# V5HSI0 Putative farnesoic acid o-methyltransferase in Ixodes ricinus

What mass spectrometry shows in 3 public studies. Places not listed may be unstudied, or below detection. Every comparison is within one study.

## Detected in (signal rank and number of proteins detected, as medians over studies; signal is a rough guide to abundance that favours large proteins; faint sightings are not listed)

midgut | rank 61 of 430 (3 studies, 9 to 540)

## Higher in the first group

fully fed vs unfed [midgut of Ixodes ricinus nymphs]: 2-fold (n=3)

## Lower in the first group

blood feeding vs serum feeding [midgut of Ixodes ricinus nymphs]: 3.8-fold (n=3)